**LDB1 (LIM domain-binding protein 1) in Gallus gallus**

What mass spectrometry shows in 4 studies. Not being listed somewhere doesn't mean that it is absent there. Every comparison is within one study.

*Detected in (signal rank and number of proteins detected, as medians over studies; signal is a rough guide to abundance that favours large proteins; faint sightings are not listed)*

  midbrain — #1200 of 5800 (1 study)
  DT40 cells — #2700 of 6100 (1 study)
  chondrogenic micromass culture — #2900 of 5900 (1 study)
  bursa of Fabricius (Gallus gallus with Reticuloendotheliosis virus) — #3400 of 5600 (1 study)

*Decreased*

  chondrogenic micromass cultures from chicken embryonic limb bud chondroprogenitor cells | day 6 vs day 1 of chondrogenic culture | 1.7× (n=3)